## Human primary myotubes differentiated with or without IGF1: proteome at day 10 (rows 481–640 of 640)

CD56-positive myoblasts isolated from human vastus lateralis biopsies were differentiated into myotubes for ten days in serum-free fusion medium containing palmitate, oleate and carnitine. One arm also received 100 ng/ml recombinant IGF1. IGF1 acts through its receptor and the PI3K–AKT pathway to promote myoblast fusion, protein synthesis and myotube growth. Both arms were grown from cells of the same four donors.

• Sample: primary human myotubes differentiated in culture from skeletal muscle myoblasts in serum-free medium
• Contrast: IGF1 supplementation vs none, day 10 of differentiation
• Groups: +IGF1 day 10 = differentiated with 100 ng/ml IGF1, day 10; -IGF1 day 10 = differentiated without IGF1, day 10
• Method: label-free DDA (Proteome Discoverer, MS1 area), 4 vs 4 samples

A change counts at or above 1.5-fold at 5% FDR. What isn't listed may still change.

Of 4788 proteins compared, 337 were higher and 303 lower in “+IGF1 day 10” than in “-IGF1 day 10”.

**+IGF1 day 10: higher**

| gene | protein id | protein name | factor | same direction in | q |
| --- | --- | --- | --- | --- | --- |
| CDC37L1 | Q7L3B6 | Hsp90 co-chaperone Cdc37-like 1 | 1.7x | 4/4 | 0.05 |
| CYRIB | Q9NUQ9 | CYFIP-related Rac1 interactor B | 1.7x | 4/4 | 0.005 |
| HSPA14 | Q0VDF9 | Heat shock 70 kDa protein 14 | 1.7x | 4/4 | 0.04 |
| COPZ2 | Q9P299 | Coatomer subunit zeta-2 | 1.7x | 4/4 | 0.007 |
| KLHL41 | O60662 | Kelch-like protein 41 | 1.7x | 4/4 | 0.009 |
| CCDC88A | Q3V6T2 | Girdin | 1.7x | 4/4 | 0.01 |
| HINT1 | P49773 | Adenosine 5'-monophosphoramidase HINT1 | 1.7x | 4/4 | 0.03 |
| AGL | P35573 | Glycogen debranching enzyme | 1.7x | 4/4 | 0.007 |
| LAMTOR4 | Q0VGL1 | Ragulator complex protein LAMTOR4 | 1.7x | 4/4 | 0.03 |
| CYCS | P99999 | Cytochrome c | 1.7x | 4/4 | 0.009 |
| MRPS14 | O60783 | Small ribosomal subunit protein uS14m | 1.7x | 4/4 | 0.03 |
| SRPK3 | Q9UPE1 | SRSF protein kinase 3 | 1.7x | 4/4 | 0.02 |
| MAN2B1 | O00754 | Lysosomal alpha-mannosidase | 1.7x | 4/4 | 0.01 |
| PANX1 | Q96RD7 | Pannexin-1 | 1.7x | 4/4 | 0.04 |
| RPS12 | P25398 | Small ribosomal subunit protein eS12 | 1.7x | 4/4 | 0.04 |
| LAMA4 | Q16363 | Laminin subunit alpha-4 | 1.7x | 4/4 | 0.02 |
| CRABP2 | P29373 | Cellular retinoic acid-binding protein 2 | 1.7x | 4/4 | 0.04 |
| UCHL1 | P09936 | Ubiquitin carboxyl-terminal hydrolase isozyme L1 | 1.7x | 4/4 | 0.01 |
| GRB2 | P62993 | Growth factor receptor-bound protein 2 | 1.7x | 4/4 | 0.04 |
| DBNL | Q9UJU6 | Drebrin-like protein | 1.7x | 4/4 | 0.02 |
| HSD17B10 | Q99714 | 3-hydroxyacyl-CoA dehydrogenase type-2 | 1.7x | 4/4 | 0.009 |
| APOBEC2 | Q9Y235 | C->U-editing enzyme APOBEC-2 | 1.7x | 4/4 | 0.01 |
| UBE2H | P62256 | Ubiquitin-conjugating enzyme E2 H | 1.7x | 4/4 | 0.02 |
| MRPL33 | O75394 | Large ribosomal subunit protein bL33m | 1.7x | 4/4 | 0.02 |
| FBXO22 | Q8NEZ5 | F-box only protein 22 | 1.6x | 4/4 | 0.02 |
| CRYAB | P02511 | Alpha-crystallin B chain | 1.6x | 4/4 | 0.01 |
| TTL | Q8NG68 | Tubulin--tyrosine ligase | 1.6x | 4/4 | 0.03 |
| TFRC | P02786 | Transferrin receptor protein 1 | 1.6x | 4/4 | 0.006 |
| NDUFS8 | O00217 | NADH dehydrogenase [ubiquinone] iron-sulfur protein 8, mitochondrial | 1.6x | 4/4 | 0.03 |
| MICU1 | Q9BPX6 | Calcium uptake protein 1, mitochondrial | 1.6x | 4/4 | 0.02 |
| MYCBP | Q99417 | c-Myc-binding protein | 1.6x | 4/4 | 0.02 |
| RPL29 | P47914 | Large ribosomal subunit protein eL29 | 1.6x | 4/4 | 0.007 |
| NDUFAF2 | Q8N183 | NADH dehydrogenase [ubiquinone] 1 alpha subcomplex assembly factor 2 | 1.6x | 4/4 | 0.05 |
| RAB10 | P61026 | Ras-related protein Rab-10 | 1.6x | 4/4 | 0.008 |
| SIAE | Q9HAT2 | Sialate O-acetylesterase | 1.6x | 4/4 | 0.02 |
| NDUFS3 | O75489 | NADH dehydrogenase [ubiquinone] iron-sulfur protein 3, mitochondrial | 1.6x | 4/4 | 0.01 |
| SGCG | Q13326 | Gamma-sarcoglycan | 1.6x | 4/4 | 0.03 |
| TIGAR | Q9NQ88 | Fructose-2,6-bisphosphatase TIGAR | 1.6x | 4/4 | 0.02 |
| TXNDC9 | O14530 | Thioredoxin domain-containing protein 9 | 1.6x | 4/4 | 0.04 |
| RPL35 | P42766 | Large ribosomal subunit protein uL29 | 1.6x | 4/4 | 0.007 |
| HABP4 | Q5JVS0 | Intracellular hyaluronan-binding protein 4 | 1.6x | 4/4 | 0.03 |
| SORBS1 | Q9BX66 | Sorbin and SH3 domain-containing protein 1 | 1.6x | 4/4 | 0.02 |
| UBA5 | Q9GZZ9 | Ubiquitin-like modifier-activating enzyme 5 | 1.6x | 4/4 | 0.007 |
| CD276 | Q5ZPR3 | CD276 antigen | 1.6x | 4/4 | 0.007 |
| ATP6V1G1 | O75348 | V-type proton ATPase subunit G 1 | 1.6x | 4/4 | 0.01 |
| PRKACA | P17612 | cAMP-dependent protein kinase catalytic subunit alpha | 1.6x | 4/4 | 0.01 |
| AP1S1 | P61966 | AP-1 complex subunit sigma-1A | 1.6x | 4/4 | 0.05 |
| ASAH1 | Q13510 | Acid ceramidase | 1.6x | 4/4 | 0.005 |
| CKB | P12277 | Creatine kinase B-type | 1.6x | 4/4 | 0.008 |
| OXSR1 | O95747 | Serine/threonine-protein kinase OSR1 | 1.6x | 4/4 | 0.02 |
| GMDS | O60547 | GDP-mannose 4,6 dehydratase | 1.6x | 4/4 | 0.02 |
| S100A4 | P26447 | Protein S100-A4 | 1.6x | 4/4 | 0.02 |
| PAK1 | Q13153 | Serine/threonine-protein kinase PAK 1 | 1.6x | 4/4 | 0.04 |
| ECI2 | O75521 | Enoyl-CoA delta isomerase 2 | 1.6x | 4/4 | 0.02 |
| SMURF2 | Q9HAU4 | E3 ubiquitin-protein ligase SMURF2 | 1.6x | 4/4 | 0.009 |
| SLC30A7 | Q8NEW0 | Zinc transporter 7 | 1.6x | 4/4 | 0.05 |
| PCMT1 | P22061 | Protein-L-isoaspartate(D-aspartate) O-methyltransferase | 1.6x | 4/4 | 0.007 |
| KIAA1217 | Q5T5P2 | Sickle tail protein homolog | 1.6x | 4/4 | 0.02 |
| PRKAB2 | O43741 | 5'-AMP-activated protein kinase subunit beta-2 | 1.6x | 4/4 | 0.03 |
| GAA | P10253 | Lysosomal alpha-glucosidase | 1.6x | 4/4 | 0.03 |
| GOLGA4 | Q13439 | Golgin subfamily A member 4 | 1.6x | 4/4 | 0.02 |
| ICMT | O60725 | Protein-S-isoprenylcysteine O-methyltransferase | 1.6x | 4/4 | 0.01 |
| DES | P17661 | Desmin | 1.6x | 4/4 | 0.01 |
| PSMA5 | P28066 | Proteasome subunit alpha type-5 | 1.5x | 4/4 | 0.02 |
| MICU2 | Q8IYU8 | Calcium uptake protein 2, mitochondrial | 1.5x | 4/4 | 0.05 |
| PLIN3 | O60664 | Perilipin-3 | 1.5x | 4/4 | 0.02 |
| PSMD9 | O00233 | 26S proteasome non-ATPase regulatory subunit 9 | 1.5x | 4/4 | 0.03 |
| MIPEP | Q99797 | Mitochondrial intermediate peptidase | 1.5x | 4/4 | 0.02 |
| NDUFS7 | O75251 | NADH dehydrogenase [ubiquinone] iron-sulfur protein 7, mitochondrial | 1.5x | 4/4 | 0.01 |
| SLC1A4 | P43007 | Neutral amino acid transporter A | 1.5x | 4/4 | 0.02 |
| TAP2 | Q03519 | Antigen peptide transporter 2 | 1.5x | 4/4 | 0.04 |
| SYNC | Q9H7C4 | Syncoilin | 1.5x | 4/4 | 0.01 |
| ECHS1 | P30084 | Enoyl-CoA hydratase, mitochondrial | 1.5x | 4/4 | 0.02 |
| CD47 | Q08722 | Leukocyte surface antigen CD47 | 1.5x | 4/4 | 0.01 |
| MPC2 | O95563 | Mitochondrial pyruvate carrier 2 | 1.5x | 4/4 | 0.02 |
| DSTN | P60981 | Destrin | 1.5x | 4/4 | 0.006 |
| RABGGTA | Q92696 | Geranylgeranyl transferase type-2 subunit alpha | 1.5x | 4/4 | 0.01 |
| FOCAD | Q5VW36 | Focadhesin | 1.5x | 4/4 | 0.04 |
| PRUNE1 | Q86TP1 | Exopolyphosphatase PRUNE1 | 1.5x | 4/4 | 0.02 |
| CROCC | Q5TZA2 | Rootletin | 1.5x | 4/4 | 0.03 |
| MCU | Q8NE86 | Calcium uniporter protein, mitochondrial | 1.5x | 4/4 | 0.02 |
| DRG2 | P55039 | Developmentally-regulated GTP-binding protein 2 | 1.5x | 4/4 | 0.02 |
| UNC45B | Q8IWX7 | Protein unc-45 homolog B | 1.5x | 4/4 | 0.009 |
| UBFD1 | O14562 | Ubiquitin domain-containing protein UBFD1 | 1.5x | 4/4 | 0.02 |
| MIOS | Q9NXC5 | GATOR2 complex protein MIOS | 1.5x | 4/4 | 0.01 |
| BZW2 | Q9Y6E2 | eIF5-mimic protein 1 | 1.5x | 4/4 | 0.02 |
| MSMO1 | Q15800 | Methylsterol monooxygenase 1 | 1.5x | 4/4 | 0.01 |
| SNX3 | O60493 | Sorting nexin-3 | 1.5x | 4/4 | 0.02 |
| CNOT9 | Q92600 | CCR4-NOT transcription complex subunit 9 | 1.5x | 4/4 | 0.03 |
| PYCR1 | P32322 | Pyrroline-5-carboxylate reductase 1, mitochondrial | 1.5x | 4/4 | 0.02 |

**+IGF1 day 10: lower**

| gene | accession | description | factor | same direction in | q |
| --- | --- | --- | --- | --- | --- |
| CD55 | P08174 | Complement decay-accelerating factor | 1.6x | 4/4 | 0.03 |
| CTTNBP2NL | Q9P2B4 | CTTNBP2 N-terminal-like protein | 1.6x | 4/4 | 0.009 |
| ALPL | P05186 | Alkaline phosphatase, tissue-nonspecific isozyme | 1.6x | 4/4 | 0.02 |
| TRADD | Q15628 | Tumor necrosis factor receptor type 1-associated DEATH domain protein | 1.6x | 4/4 | 0.01 |
| ANKRD28 | O15084 | Serine/threonine-protein phosphatase 6 regulatory ankyrin repeat subunit A | 1.6x | 4/4 | 0.04 |
| MDK | P21741 | Midkine | 1.6x | 4/4 | 0.03 |
| DDX18 | Q9NVP1 | ATP-dependent RNA helicase DDX18 | 1.6x | 4/4 | 0.03 |
| CAVIN2 | O95810 | Caveolae-associated protein 2 | 1.6x | 4/4 | 0.006 |
| DPYSL5 | Q9BPU6 | Dihydropyrimidinase-related protein 5 | 1.6x | 4/4 | 0.02 |
| NAE1 | Q13564 | NEDD8-activating enzyme E1 regulatory subunit | 1.6x | 4/4 | 0.008 |
| GPX4 | P36969 | Phospholipid hydroperoxide glutathione peroxidase GPX4 | 1.6x | 4/4 | 0.01 |
| UBE2I | P63279 | SUMO-conjugating enzyme UBC9 | 1.6x | 4/4 | 0.02 |
| BUD31 | P41223 | Protein BUD31 homolog | 1.6x | 4/4 | 0.04 |
| RANGAP1 | P46060 | Ran GTPase-activating protein 1 | 1.6x | 4/4 | 0.006 |
| SLC44A2 | Q8IWA5 | Choline transporter-like protein 2 | 1.6x | 4/4 | 0.009 |
| PSD3 | Q9NYI0 | PH and SEC7 domain-containing protein 3 | 1.6x | 4/4 | 0.04 |
| SCD | O00767 | Stearoyl-CoA desaturase | 1.6x | 4/4 | 0.01 |
| APOOL | Q6UXV4 | MICOS complex subunit MIC27 | 1.6x | 4/4 | 0.007 |
| LXN | Q9BS40 | Latexin | 1.6x | 4/4 | 0.02 |
| DBN1 | Q16643 | Drebrin | 1.6x | 4/4 | 0.008 |
| H4C1 | P62805 | Histone H4 | 1.6x | 4/4 | 0.008 |
| ECM1 | Q16610 | Extracellular matrix protein 1 | 1.6x | 4/4 | 0.04 |
| CUL7 | Q14999 | Cullin-7 | 1.6x | 4/4 | 0.01 |
| CRYL1 | Q9Y2S2 | Lambda-crystallin homolog | 1.6x | 4/4 | 0.03 |
| FLOT1 | O75955 | Flotillin-1 | 1.6x | 4/4 | 0.02 |
| DDB2 | Q92466 | DNA damage-binding protein 2 | 1.6x | 4/4 | 0.007 |
| CTHRC1 | Q96CG8 | Collagen triple helix repeat-containing protein 1 | 1.6x | 4/4 | 0.007 |
| ANTXR1 | Q9H6X2 | Anthrax toxin receptor 1 | 1.6x | 4/4 | 0.02 |
| UTRN | P46939 | Utrophin | 1.6x | 4/4 | 0.02 |
| CTSC | P53634 | Dipeptidyl peptidase 1 | 1.6x | 4/4 | 0.02 |
| HSPA2 | P54652 | Heat shock-related 70 kDa protein 2 | 1.6x | 4/4 | 0.02 |
| CD82 | P27701 | CD82 antigen | 1.6x | 4/4 | 0.05 |
| GNAQ | P50148 | Guanine nucleotide-binding protein G(q) subunit alpha | 1.6x | 4/4 | 0.01 |
| TIMM17B | O60830 | Mitochondrial import inner membrane translocase subunit Tim17-B | 1.6x | 4/4 | 0.03 |
| FAT1 | Q14517 | Protocadherin Fat 1 | 1.6x | 4/4 | 0.02 |
| RP2 | O75695 | Protein XRP2 | 1.6x | 4/4 | 0.04 |
| ARRB1 | P49407 | Beta-arrestin-1 | 1.6x | 4/4 | 0.02 |
| GPC1 | P35052 | Glypican-1 | 1.6x | 4/4 | 0.009 |
| LIN7C | Q9NUP9 | Protein lin-7 homolog C | 1.6x | 4/4 | 0.04 |
| BPGM | P07738 | Bisphosphoglycerate mutase | 1.6x | 4/4 | 0.03 |
| H6PD | O95479 | GDH/6PGL endoplasmic bifunctional protein | 1.6x | 4/4 | 0.006 |
| SLC16A3 | O15427 | Monocarboxylate transporter 4 | 1.6x | 4/4 | 0.009 |
| TUBG1 | P23258 | Tubulin gamma-1 chain | 1.6x | 4/4 | 0.02 |
| STX4 | Q12846 | Syntaxin-4 | 1.6x | 4/4 | 0.01 |
| NUMB | P49757 | Protein numb homolog | 1.5x | 4/4 | 0.05 |
| RTN1 | Q16799 | Reticulon-1 | 1.5x | 4/4 | 0.03 |
| BASP1 | P80723 | Brain acid soluble protein 1 | 1.5x | 4/4 | 0.02 |
| MEST | Q5EB52 | Mesoderm-specific transcript homolog protein | 1.5x | 4/4 | 0.02 |
| ALCAM | Q13740 | CD166 antigen | 1.5x | 4/4 | 0.009 |
| CMTR1 | Q8N1G2 | Cap-specific mRNA (nucleoside-2'-O-)-methyltransferase 1 | 1.5x | 4/4 | 0.008 |
| NUP93 | Q8N1F7 | Nuclear pore complex protein Nup93 | 1.5x | 4/4 | 0.01 |
| FDFT1 | P37268 | Squalene synthase | 1.5x | 4/4 | 0.007 |
| BCL2L1 | Q07817 | Bcl-2-like protein 1 | 1.5x | 4/4 | 0.01 |
| EEA1 | Q15075 | Early endosome antigen 1 | 1.5x | 4/4 | 0.006 |
| NECTIN2 | Q92692 | Nectin-2 | 1.5x | 4/4 | 0.02 |
| DLG1 | Q12959 | Disks large homolog 1 | 1.5x | 4/4 | 0.01 |
| RSF1 | Q96T23 | Remodeling and spacing factor 1 | 1.5x | 4/4 | 0.01 |
| SGSH | P51688 | N-sulphoglucosamine sulphohydrolase | 1.5x | 4/4 | 0.04 |
| MCAM | P43121 | Cell surface glycoprotein MUC18 | 1.5x | 4/4 | 0.01 |
| AKAP12 | Q02952 | A-kinase anchor protein 12 | 1.5x | 4/4 | 0.02 |
| NOC2L | Q9Y3T9 | Nucleolar complex protein 2 homolog | 1.5x | 4/4 | 0.05 |
| SON | P18583 | Protein SON | 1.5x | 4/4 | 0.01 |
| GNAI3 | P08754 | Guanine nucleotide-binding protein G(i) subunit alpha-3 | 1.5x | 4/4 | 0.03 |
| FLOT2 | Q14254 | Flotillin-2 | 1.5x | 4/4 | 0.03 |
| PLAA | Q9Y263 | Phospholipase A-2-activating protein | 1.5x | 4/4 | 0.02 |
| NTM | Q9P121 | Neurotrimin | 1.5x | 4/4 | 0.02 |
| SARDH | Q9UL12 | Sarcosine dehydrogenase, mitochondrial | 1.5x | 4/4 | 0.01 |
| IFI16 | Q16666 | Gamma-interferon-inducible protein 16 | 1.5x | 4/4 | 0.03 |
| CD63 | P08962 | CD63 antigen | 1.5x | 4/4 | 0.02 |
| NIBAN2 | Q96TA1 | Protein Niban 2 | 1.5x | 4/4 | 0.007 |